**Schizosaccharomyces pombe trr1 Thioredoxin reductase**

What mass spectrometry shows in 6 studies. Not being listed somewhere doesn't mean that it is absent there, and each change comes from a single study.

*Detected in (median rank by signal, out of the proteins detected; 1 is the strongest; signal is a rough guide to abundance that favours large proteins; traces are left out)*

- cultured cells  rank 360 of 1800 (4 studies, 320 to 530)

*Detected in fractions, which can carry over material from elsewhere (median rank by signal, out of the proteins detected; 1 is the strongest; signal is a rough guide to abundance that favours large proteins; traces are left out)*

- cultured cells, culture medium  rank 250 of 2800 (1 study)

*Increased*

- phosphate starvation for 12 h vs phosphate-replete medium [culture medium of Schizosaccharomyces pombe cells grown in defined synthetic medium for 12 h]: 4× (n=3)

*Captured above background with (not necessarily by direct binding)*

- Epe1-GFP pull-down vs untagged control [anti-GFP pull-downs from Schizosaccharomyces pombe cells]: quantified only in Epe1-GFP (n=3)